== PCBP1 Poly(rC) binding protein 1 in Felis catus ==

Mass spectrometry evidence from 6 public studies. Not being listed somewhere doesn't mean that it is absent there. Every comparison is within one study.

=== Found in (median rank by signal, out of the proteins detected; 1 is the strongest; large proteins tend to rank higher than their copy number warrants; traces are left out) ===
renal cortex: no. 340 of 2600 (1 study)
blood serum: no. 290 of 1600 (1 study)
oocytes: no. 470 of 3200 (1 study)
skeletal muscle: no. 390 of 2100 (1 study)
renal medulla: no. 420 of 2400 (1 study)
heart: no. 230 of 530 (1 study)
connective tissue: no. 480 of 1800 (1 study)
brain: no. 650 of 1300 (1 study)